Title: PE P-42:2

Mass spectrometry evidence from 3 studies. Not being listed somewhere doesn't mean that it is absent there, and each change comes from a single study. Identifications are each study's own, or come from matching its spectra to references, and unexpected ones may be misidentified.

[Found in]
  cecum (Mus musculus)  1 study
  cecum (Mus musculus with Bacteroides thetaiotaomicron)  1 study
  cultured cells (Trypanosoma brucei brucei)  1 study

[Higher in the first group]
  plasma of male Sprague-Dawley rats | isoproterenol-induced myocardial ischemia vs control | 2.8× (n=6)

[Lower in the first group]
  cultured bloodstream-form Trypanosoma brucei brucei strain 427 cells | MMV689028 (0.5 µM, 5 h) vs DMSO | 2.2× (n=4)